Title: sim3 (NASP-related protein sim3) in Schizosaccharomyces pombe [Q9USQ4]

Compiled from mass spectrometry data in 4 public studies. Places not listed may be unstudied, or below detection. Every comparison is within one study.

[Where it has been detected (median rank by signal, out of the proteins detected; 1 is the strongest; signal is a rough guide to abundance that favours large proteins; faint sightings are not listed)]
cultured cells [rank 1400 of 2400 (3 studies, 1300 to 1800)]

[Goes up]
fission yeast p41-nmt1:slp1 cells grown in EMM | thiamine (4 h, slp1 repression) vs 0 h | 1.6-fold (n=4)
fission yeast p41-nmt1:slp1 cells grown in EMM | thiamine (5 h, slp1 repression) vs 0 h | 1.7-fold (n=4)
fission yeast p41-nmt1:slp1 cells grown in EMM | thiamine (6 h, slp1 repression) vs 0 h | 1.7-fold (n=4)

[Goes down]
culture medium of Schizosaccharomyces pombe cells grown in defined synthetic medium for 12 h | phosphate starvation for 12 h vs phosphate-replete medium | 1.8-fold (n=3)